## Homo sapiens UTP--glucose-1-phosphate uridylyltransferase (B4DUP2)

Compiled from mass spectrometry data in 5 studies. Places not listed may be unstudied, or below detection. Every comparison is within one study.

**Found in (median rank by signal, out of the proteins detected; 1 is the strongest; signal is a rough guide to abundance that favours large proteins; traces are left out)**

liver microtissues	#32 of 1300 (1 study)
coronary artery smooth muscle cells	#100 of 4000 (1 study)
liver perfusate	#46 of 170 (1 study)
T2 cells	#570 of 4700 (1 study)
craniopharyngioma	#680 of 5300 (1 study)